sumo1 (Small ubiquitin-related modifier 1) in Danio rerio

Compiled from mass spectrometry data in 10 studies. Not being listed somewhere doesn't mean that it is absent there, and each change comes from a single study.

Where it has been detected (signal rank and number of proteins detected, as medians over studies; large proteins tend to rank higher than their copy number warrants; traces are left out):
* retina: no. 470 of 1300 (1 study)
* endothelial cells: no. 600 of 2000 (1 study)
* brain: no. 480 of 800 (1 study)
* PAC2 cells: no. 1400 of 6400 (1 study)
* sperm: no. 1300 of 4700 (1 study)
* liver: no. 1400 of 5200 (1 study)
* embryo: no. 1800 of 7700 (1 study)
* larva: no. 1600 of 6000 (1 study)
* atrium: no. 1900 of 5300 (1 study)
* larval trunk: no. 2000 of 5700 (1 study)
* ventricle: no. 2200 of 5000 (1 study)